Title: Gallus gallus PTEN, Phosphatidylinositol 3,4,5-trisphosphate 3-phosphatase and dual-specificity protein phosphatase PTEN [A0A8V0ZJ28]

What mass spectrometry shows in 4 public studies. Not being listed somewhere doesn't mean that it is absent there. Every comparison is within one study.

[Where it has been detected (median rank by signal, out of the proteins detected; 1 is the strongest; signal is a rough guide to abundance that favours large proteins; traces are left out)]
  brain: no. 2200 of 6300 (1 study)
  liver: no. 2000 of 5300 (1 study)
  chondrogenic micromass culture: no. 2900 of 5900 (1 study)
  DT40 cells: no. 3000 of 6100 (1 study)